Small molecules identified in feces of zoo-housed African elephants (Loxodonta africana)

Fresh feces from African elephants at a zoological center were suspended in anaerobic buffered saline with glycerol and analysed by untargeted LC–MS/MS. Compounds were named by matching fragment spectra against libraries, so the list covers only a small part of the fecal chemistry. Elephants are hindgut-fermenting herbivores that eat large amounts of plant matter.

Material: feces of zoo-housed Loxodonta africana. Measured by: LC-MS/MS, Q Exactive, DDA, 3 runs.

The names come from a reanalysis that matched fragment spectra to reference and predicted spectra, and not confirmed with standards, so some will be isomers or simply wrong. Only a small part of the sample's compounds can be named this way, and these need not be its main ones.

Enterolactone: found in 3 of 3 runs; Glutamic acid: found in 3 of 3 runs; Loliolide: found in 3 of 3 runs; Arginine: found in 2 of 3 runs.

The named compounds include plant-derived loliolide and enterolactone, a lignan metabolite produced by gut bacteria, fitting a plant-based diet. The list is short, so it says little about the overall fecal chemistry.